**AFM (Afamin), Sus scrofa**

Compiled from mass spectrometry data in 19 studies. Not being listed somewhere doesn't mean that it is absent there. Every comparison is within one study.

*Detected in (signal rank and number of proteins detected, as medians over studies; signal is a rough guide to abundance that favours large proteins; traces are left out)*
• blood plasma: #47 of 1000 (1 study)
• cerebrospinal fluid: #110 of 740 (1 study)
• blood serum: #96 of 320 (1 study)
• lung: #580 of 6100 (1 study)
• breast: #580 of 2200 (1 study)
• heart: #610 of 2400 (1 study)
• right atrium: #1000 of 5200 (1 study)
• left ventricle: #1300 of 5000 (1 study)
• lung: #1400 of 4600 (1 study)
• right ventricle: #1500 of 5000 (1 study)
• heart left ventricle: #1300 of 3500 (1 study)
• left atrium: #1600 of 5200 (1 study)
• fermented sausage (Sus scrofa with Lactococcus lactis): #1000 of 1900 (1 study)
• lung upper lobe: #1400 of 2900 (1 study)
• pancreas: #2200 of 6500 (2 studies, 1900 to 2500)
• skeletal muscle: #1500 of 3000 (1 study)
• lung lower lobe: #1800 of 3200 (1 study)
• longissimus dorsi muscle: #2500 of 5100 (1 study)
• distal colon: #2100 of 3200 (1 study)
• liver: #2900 of 5600 (1 study)

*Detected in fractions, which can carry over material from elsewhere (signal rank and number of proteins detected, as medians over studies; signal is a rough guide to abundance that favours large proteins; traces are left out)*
• blood plasma, depleted of abundant proteins: #89 of 1100 (1 study)
• blood serum, depleted of abundant proteins: #94 of 390 (1 study)

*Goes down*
• abdominal sepsis with early APRV vs sham laparotomy [blood plasma of female Yorkshire pigs depleted of abundant proteins, 36 h into the experiment]: 2.3× (n=4)